== Salmo salar LOC106602776, NAD(P)(+)--arginine ADP-ribosyltransferase [A0A1S3RFN6] ==

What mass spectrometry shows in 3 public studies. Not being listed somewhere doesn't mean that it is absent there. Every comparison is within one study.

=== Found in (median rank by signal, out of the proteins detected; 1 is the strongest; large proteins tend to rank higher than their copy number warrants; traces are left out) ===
blood serum  no. 160 of 440 (1 study)
blood plasma  no. 150 of 370 (1 study)
pituitary gland  no. 4300 of 9400 (1 study)